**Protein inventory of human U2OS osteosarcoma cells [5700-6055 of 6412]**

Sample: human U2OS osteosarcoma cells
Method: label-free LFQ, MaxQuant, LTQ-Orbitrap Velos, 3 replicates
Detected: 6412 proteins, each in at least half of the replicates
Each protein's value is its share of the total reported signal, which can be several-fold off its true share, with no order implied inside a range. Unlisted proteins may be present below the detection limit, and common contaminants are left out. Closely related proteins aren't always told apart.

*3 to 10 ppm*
ABCA2 (ATP-binding cassette sub-family A member 2); ABCB8 (Mitochondrial potassium channel ATP-binding subunit); ACAD11 (Acyl-CoA dehydrogenase family member 11); ACAD8 (Isobutyryl-CoA dehydrogenase, mitochondrial); ACP6 (Lysophosphatidic acid phosphatase type 6); ADCK1 (AarF domain-containing protein kinase 1); AGGF1 (Angiogenic factor with G patch and FHA domains 1); AGTPBP1 (Cytosolic carboxypeptidase 1); AKAP11 (A-kinase anchor protein 11); AKAP5 (A-kinase anchor protein 5); ALKBH3 (Alpha-ketoglutarate-dependent dioxygenase alkB homolog 3).
ALKBH4 (Alpha-ketoglutarate-dependent dioxygenase alkB homolog 4); AMD1 (S-adenosylmethionine decarboxylase proenzyme); AMFR (E3 ubiquitin-protein ligase AMFR); ANGEL2 (Protein angel homolog 2); AP1M2 (AP-1 complex subunit mu-2); AP1S3 (AP-1 complex subunit sigma-3); AP3M2 (AP-3 complex subunit mu-2); AP4E1 (AP-4 complex subunit epsilon-1); ARFRP1 (ADP-ribosylation factor-related protein 1); ARPP19 (cAMP-regulated phosphoprotein 19); ATG2B (Autophagy-related protein 2 homolog B).
ATP6V0A2 (V-type proton ATPase 116 kDa subunit a 2); ATP7A (Copper-transporting ATPase 1); ATRN (Attractin); AUH (Methylglutaconyl-CoA hydratase, mitochondrial); AVEN (Cell death regulator Aven); B4DJJ3 (cDNA FLJ52307); B4GALT4 (Beta-1,4-galactosyltransferase 4); BACC1 (BPTF-associated chromatin complex component 1); BCAS3 (BCAS3 microtubule associated cell migration factor); BDH2 (Dehydrogenase/reductase SDR family member 6); BNIP3L (BCL2/adenovirus E1B 19 kDa protein-interacting protein 3-like).
BPGM (Bisphosphoglycerate mutase); BRMS1 (Breast cancer metastasis-suppressor 1); BRWD1 (Bromodomain and WD repeat-containing protein 1); C19orf25 (UPF0449 protein C19orf25); C3orf33 (Protein C3orf33); C8orf33 (UPF0488 protein C8orf33); CASP2 (Caspase-2); CBX2 (Chromobox protein homolog 2); CBX6 (Chromobox protein homolog 6); CCDC137 (Coiled-coil domain-containing protein 137); CCND1 (G1/S-specific cyclin-D1).
CD48 (CD48 antigen); CDAN1 (Codanin-1); CDC34 (Ubiquitin-conjugating enzyme E2 R1); CDK17 (Cyclin-dependent kinase 17); CDKN2AIP (CDKN2A-interacting protein); CENPN (Centromere protein N); CHKA (Choline kinase alpha); CHMP2A (Charged multivesicular body protein 2a); CHSY1 (Chondroitin sulfate synthase 1); CIAO3 (Cytosolic iron-sulfur assembly component 3); CKAP2 (Cytoskeleton-associated protein 2).
CLCN2 (Chloride channel protein 2); CLGN (Calmegin); CNOT4 (CCR4-NOT transcription complex subunit 4); COQ9 (Ubiquinone biosynthesis protein COQ9, mitochondrial); COX14 (Cytochrome c oxidase assembly protein COX14); COX17 (Cytochrome c oxidase copper chaperone); CREB1 (Cyclic AMP-responsive element-binding protein 1); CROT (Peroxisomal carnitine O-octanoyltransferase); CTDSPL (CTD small phosphatase-like protein); CTIF (CBP80/20-dependent translation initiation factor); DAB2IP (Disabled homolog 2-interacting protein).
DAP (Death-associated protein 1); DDR2 (Discoidin domain-containing receptor 2); DDX59 (Probable ATP-dependent RNA helicase DDX59); DENND2B (DENN domain-containing protein 2B); DEPDC1 (DEP domain-containing protein 1A); DGCR8 (Microprocessor complex subunit DGCR8); DHRS7B (Dehydrogenase/reductase SDR family member 7B); DKK3 (Dickkopf-related protein 3); DMAC2L (ATP synthase subunit s, mitochondrial); DNA2 (DNA replication ATP-dependent helicase/nuclease DNA2); DNAJC6 (Auxilin).
DNTT (DNA nucleotidylexotransferase); DOLPP1 (Dolichyldiphosphatase 1); DOP1B (Protein DOP1B); DPCD (Protein DPCD); DUS1L (tRNA-dihydrouridine(16/17) synthase [NAD(P)(+)]-like); DUSP23 (Dual specificity protein phosphatase 23); E2F4 (Transcription factor E2F4); EBF3 (Transcription factor COE3); ECE2 (Endothelin-converting enzyme 2); EDEM3 (ER degradation-enhancing alpha-mannosidase-like protein 3); EGLN1 (Egl nine homolog 1).
EIF2AK1 (Eukaryotic translation initiation factor 2-alpha kinase 1); EIF2AK3 (Eukaryotic translation initiation factor 2-alpha kinase 3); ELOVL1 (Very long chain fatty acid elongase 1); EMB (Embigin); EMP3 (Epithelial membrane protein 3); ENTPD2 (Ectonucleoside triphosphate diphosphohydrolase 2); EPHX2 (Bifunctional epoxide hydrolase 2); ESPL1 (Separin); EVPL (Envoplakin); FAM133B (Protein FAM133B); FASTKD1/GTPBP3 (FAST kinase domain-containing protein 1, mitochondrial).
FBXL17 (F-box/LRR-repeat protein 17); FBXL6 (F-box/LRR-repeat protein 6); FERRY3 (Ferry endosomal RAB5 effector complex subunit 3); FGFR4 (Fibroblast growth factor receptor 4); FKBPL (FK506-binding protein-like); FOLR1 (Folate receptor alpha); FRMD4A (FERM domain-containing protein 4A); FSAF1 (40S small subunit processome assembly factor 1); FYN (Tyrosine-protein kinase Fyn); GALNT10 (Polypeptide N-acetylgalactosaminyltransferase 10); GALNT6 (Polypeptide N-acetylgalactosaminyltransferase 6).
GDF15 (Growth/differentiation factor 15); GEMIN8 (Gem-associated protein 8); GLCE (D-glucuronyl C5-epimerase); GLT8D1 (Glycosyltransferase 8 domain-containing protein 1); GMNN (Geminin); GNPTAB (N-acetylglucosamine-1-phosphotransferase subunits alpha/beta); GON4L (GON-4-like protein); GORAB (RAB6-interacting golgin); GORASP1 (Golgi reassembly-stacking protein 1); GRAMD1A (Protein Aster-A); GREB1 (Protein GREB1).
GRN (Progranulin); GULP1 (PTB domain-containing engulfment adapter protein 1); HACD1 (Very-long-chain (3R)-3-hydroxyacyl-CoA dehydratase 1); hCG_2043597 (cDNA FLJ44718 fis, clone BRACE3022051); HELZ2 (3'-5' exoribonuclease HELZ2); HLA-C (HLA class I histocompatibility antigen, C alpha chain); HMGCR (3-hydroxy-3-methylglutaryl-coenzyme A reductase); HOOK1 (Protein Hook homolog 1); HPS6 (BLOC-2 complex member HPS6); HUS1 (Checkpoint protein HUS1); IFITM3 (Interferon-induced transmembrane protein 3).
IFT22 (Intraflagellar transport protein 22 homolog); IFT70A/IFT70B (Intraflagellar transport protein 70A); IMPACT (Protein IMPACT); ING2 (Inhibitor of growth protein 2); IRF9 (Interferon regulatory factor 9); ISCA1 (Iron-sulfur cluster assembly 1 homolog, mitochondrial); JADE1 (Protein Jade-1); KAT2A (Histone acetyltransferase KAT2A); KAT6A (Histone acetyltransferase KAT6A); KCMF1 (E3 ubiquitin-protein ligase KCMF1); KCT2 (Keratinocyte-associated transmembrane protein 2).
KDM4B (Lysine-specific demethylase 4B); KDM8 (Bifunctional peptidase and arginyl-hydroxylase JMJD5); KIAA0930 (Uncharacterized protein KIAA0930); KIAA2013 (Uncharacterized protein KIAA2013); KIF1A (Kinesin-like protein KIF1A); KLC3 (Kinesin light chain 3); KNSTRN (Small kinetochore-associated protein); KXD1 (KxDL motif-containing protein 1); L3MBTL3 (Lethal(3)malignant brain tumor-like protein 3); LARP6 (La-related protein 6); LIAS (Lipoyl synthase, mitochondrial).
LPXN (Leupaxin); LRCH2 (Leucine-rich repeat and calponin homology domain-containing protein 2); LXN (Latexin); LYSMD1 (LysM and putative peptidoglycan-binding domain-containing protein 1); LYSMD3 (LysM and putative peptidoglycan-binding domain-containing protein 3); MAP2 (Microtubule-associated protein 2); MAP2K7 (Dual specificity mitogen-activated protein kinase kinase 7); MAP7D3 (MAP7 domain-containing protein 3); MAPK12 (Mitogen-activated protein kinase 12); MARF1 (Meiosis regulator and mRNA stability factor 1); MAZ (Myc-associated zinc finger protein).
MED22 (Mediator of RNA polymerase II transcription subunit 22); MED8 (Mediator of RNA polymerase II transcription subunit 8); MEIS2 (Homeobox protein Meis2); METTL14 (N(6)-adenosine-methyltransferase non-catalytic subunit METTL14); METTL6 (tRNA N(3)-cytidine methyltransferase METTL6); METTL8 (tRNA N(3)-cytidine methyltransferase METTL8, mitochondrial); METTL9 (Protein-L-histidine N-pros-methyltransferase); MGMT (Methylated-DNA--protein-cysteine methyltransferase); Mgu (Uroporphyrinogen-III synthase); MICAL1 ([F-actin]-monooxygenase MICAL1); MIGA2 (Mitoguardin 2).
MMS22L (Protein MMS22-like); MOCOS (Molybdenum cofactor sulfurase); MPHOSPH9 (M-phase phosphoprotein 9); MROH1 (Maestro heat-like repeat-containing protein family member 1); MRPL32 (Large ribosomal subunit protein bL32m); MRPS18A (Large ribosomal subunit protein mL66); MT-ND4 (NADH-ubiquinone oxidoreductase chain 4); MTF2 (Metal-response element-binding transcription factor 2); MUL1 (Mitochondrial ubiquitin ligase activator of NFKB 1); MVB12A (Multivesicular body subunit 12A); MYORG (Myogenesis-regulating glycosidase).
NACAD (NAC-alpha domain-containing protein 1); NADK (NAD kinase); NAGLU (Alpha-N-acetylglucosaminidase); NCF2 (Neutrophil cytosol factor 2); NCOA3 (Nuclear receptor coactivator 3); NEK1 (Serine/threonine-protein kinase Nek1); NEK6 (Serine/threonine-protein kinase Nek6); NFATC3 (Nuclear factor of activated T-cells, cytoplasmic 3); NFKBIE (NF-kappa-B inhibitor epsilon); NMRAL1 (NmrA-like family domain-containing protein 1); NOL4L (Nucleolar protein 4-like).
NOM1 (Nucleolar MIF4G domain-containing protein 1); NPEPL1 (Probable aminopeptidase NPEPL1); NPHP3 (Nephrocystin-3); NR2F6 (Nuclear receptor subfamily 2 group F member 6); NRP2 (Neuropilin-2); NSL1 (Kinetochore-associated protein NSL1 homolog); NSMCE1 (Non-structural maintenance of chromosomes element 1 homolog); NT5E (5'-nucleotidase); OBSL1 (Obscurin-like protein 1); PALMD (Palmdelphin); PATZ1 (POZ-, AT hook-, and zinc finger-containing protein 1).
PDCL (Phosducin-like protein); PEX11B (Peroxisomal membrane protein 11B); PEX12 (Peroxisome assembly protein 12); PHC3 (Polyhomeotic-like protein 3); PHRF1 (PHD and RING finger domain-containing protein 1); PI4KB (Phosphatidylinositol 4-kinase beta); PKD2 (Polycystin-2); PLPP2 (Phospholipid phosphatase 2); PMF1 (Polyamine-modulated factor 1); PPIP5K1 (Inositol hexakisphosphate and diphosphoinositol-pentakisphosphate kinase 1); PPP3CC (Serine/threonine-protein phosphatase 2B catalytic subunit gamma isoform).
PRKAA2 (5'-AMP-activated protein kinase catalytic subunit alpha-2); PRKD3 (Serine/threonine-protein kinase D3); PRR11 (Proline-rich protein 11); PRR3 (Proline-rich protein 3); PRSS21 (Testisin); PTDSS2 (Phosphatidylserine synthase 2); PTOV1 (Prostate tumor-overexpressed gene 1 protein); PTPN7 (Tyrosine-protein phosphatase non-receptor type 7); PTPN9 (Tyrosine-protein phosphatase non-receptor type 9); PTPRA (Receptor-type tyrosine-protein phosphatase alpha); PUDP (Pseudouridine-5'-phosphatase).
RAB4B (Ras-related protein Rab-4B); RABIF (Guanine nucleotide exchange factor MSS4); RABL3 (Rab-like protein 3); RAI1 (Retinoic acid-induced protein 1); RALGAPA1 (Ral GTPase-activating protein subunit alpha-1); RALGAPA2 (Ral GTPase-activating protein subunit alpha-2); RANBP10 (Ran-binding protein 10); RCCD1 (RCC1 domain-containing protein 1); REEP6 (Receptor expression-enhancing protein 6); REST (RE1-silencing transcription factor); RFT1 (Man(5)GlcNAc(2)-PP-dolichol translocation protein RFT1).
RIMKLB (Beta-citrylglutamate synthase B); RNASEL (2-5A-dependent ribonuclease); RNF113A (E3 ubiquitin-protein ligase RNF113A); RNF149 (E3 ubiquitin-protein ligase RNF149); RNF2 (E3 ubiquitin-protein ligase RING2); RPS6KA4 (Ribosomal protein S6 kinase alpha-4); RREB1 (Ras-responsive element-binding protein 1); SAMD9L (Sterile alpha motif domain-containing protein 9-like); SARAF (Store-operated calcium entry-associated regulatory factor); SARM1 (NAD(+) hydrolase SARM1); SBF2 (Myotubularin-related protein 13).
SCAP (Sterol regulatory element-binding protein cleavage-activating protein); SCO1 (Protein SCO1 homolog, mitochondrial); SCRN2 (Secernin-2); SDC1 (Syndecan-1); SDHD (Succinate dehydrogenase [ubiquinone] cytochrome b small subunit, mitochondrial); SECISBP2 (Selenocysteine insertion sequence-binding protein 2); SEL1L3 (Protein sel-1 homolog 3); SELENOH (Selenoprotein H); SEPSECS (O-phosphoseryl-tRNA(Sec) selenium transferase); SERGEF (Secretion-regulating guanine nucleotide exchange factor); SERPINB5 (Serpin B5).
SEZ6L2 (Seizure 6-like protein 2); SFMBT1 (Scm-like with four MBT domains protein 1); SFT2D3 (Vesicle transport protein SFT2C); SIAE (Sialate O-acetylesterase); SLC1A3 (Excitatory amino acid transporter 1); SLC25A25 (Mitochondrial adenyl nucleotide antiporter SLC25A25); SLC35E1 (Solute carrier family 35 member E1); SLC44A2 (Choline transporter-like protein 2); SLC67A1 (Solute carrier family 67 member A1); SLC7A11 (Cystine/glutamate transporter); SMAD1 (Mothers against decapentaplegic homolog 1).
SMPD1 (Sphingomyelin phosphodiesterase); SNTA1 (Alpha-1-syntrophin); SNX33 (Sorting nexin-33); SORBS1 (Sorbin and SH3 domain-containing protein 1); SPIN2A/SPIN2B (Spindlin-2A); SPINT1 (Kunitz-type protease inhibitor 1); SPPL2B (Signal peptide peptidase-like 2B); SPRYD7 (SPRY domain-containing protein 7); SRGAP1 (SLIT-ROBO Rho GTPase-activating protein 1); SSH2 (Protein phosphatase Slingshot homolog 2); STEEP1 (STING ER exit protein).
STIM2 (Stromal interaction molecule 2); STK17B (Serine/threonine-protein kinase 17B); STRIP2 (Striatin-interacting protein 2); SULT2B1 (Sulfotransferase 2B1); SUV39H2 (Histone-lysine N-methyltransferase SUV39H2); SYNE3 (Nesprin-3); SYVN1 (E3 ubiquitin-protein ligase synoviolin); TAB3 (TGF-beta-activated kinase 1 and MAP3K7-binding protein 3); TADA2B (Transcriptional adapter 2-beta); TAF1 (Transcription initiation factor TFIID subunit 1); TAF1A (TATA box-binding protein-associated factor RNA polymerase I subunit A).
TAF1C (TATA box-binding protein-associated factor RNA polymerase I subunit C); TBL1X/TBL1Y (F-box-like/WD repeat-containing protein TBL1X); TECPR1 (Tectonin beta-propeller repeat-containing protein 1); TFPI (Tissue factor pathway inhibitor); TGOLN2 (Trans-Golgi network integral membrane protein 2); TGS1 (Trimethylguanosine synthase); THAP11 (THAP domain-containing protein 11); THEM4 (Acyl-coenzyme A thioesterase THEM4); TK2 (Thymidine kinase 2, mitochondrial); TMEM106B (Transmembrane protein 106B); TMEM160 (Transmembrane protein 160).
TMEM181 (Transmembrane protein 181); TMEM222 (Transmembrane protein 222); TMEM245 (Transmembrane protein 245); TNFAIP3 (Tumor necrosis factor alpha-induced protein 3); TPD52L1 (Tumor protein D53); TRAF1 (TNF receptor-associated factor 1); TRAFD1 (TRAF-type zinc finger domain-containing protein 1); TRAPPC10 (Trafficking protein particle complex subunit 10); TRAPPC5 (Trafficking protein particle complex subunit 5); TRIM47 (E3 ubiquitin-protein ligase TRIM47); TRIM68 (E3 ubiquitin-protein ligase TRIM68).
TRPS1 (Zinc finger transcription factor Trps1); TSPAN4 (Tetraspanin-4); TSPAN9 (Tetraspanin-9); TTC19 (Tetratricopeptide repeat protein 19, mitochondrial); TTC28 (Tetratricopeptide repeat protein 28); TTC7B (Tetratricopeptide repeat protein 7B); TWNK (Twinkle mtDNA helicase); TYK2 (Non-receptor tyrosine-protein kinase TYK2); UBAC2 (Ubiquitin-associated domain-containing protein 2); UBE3B (Ubiquitin-protein ligase E3B); UBN2 (Ubinuclein-2).
UPF3A (Regulator of nonsense transcripts 3A); UQCC4 (Ubiquinol-cytochrome c reductase complex assembly factor 4); UQCRQ (Cytochrome b-c1 complex subunit 8); VPS13D (Intermembrane lipid transfer protein VPS13D); VWA5A (von Willebrand factor A domain-containing protein 5A); WDR19 (WD repeat-containing protein 19); WDR37 (WD repeat-containing protein 37); WDR53 (WD repeat-containing protein 53); WDR7 (WD repeat-containing protein 7); WDR73 (Integrator complex assembly factor WDR73); WDTC1 (WD and tetratricopeptide repeats protein 1).
WWC1 (Protein KIBRA); WWC3 (Protein WWC3); WWOX (WW domain-containing oxidoreductase); XXYLT1 (Xyloside xylosyltransferase 1); ZDHHC17 (Palmitoyltransferase ZDHHC17); ZEB1 (Zinc finger E-box-binding homeobox 1); ZNF131 (Zinc finger protein 131); ZNF277 (Zinc finger protein 277); ZNF346 (Zinc finger protein 346); ZNF511 (Zinc finger protein 511); ZNF516 (Zinc finger protein 516).
ZNF532 (Zinc finger protein 532); ZNF574 (Zinc finger protein 574); ZNHIT2 (Zinc finger HIT domain-containing protein 2); ZNRF2 (E3 ubiquitin-protein ligase ZNRF2).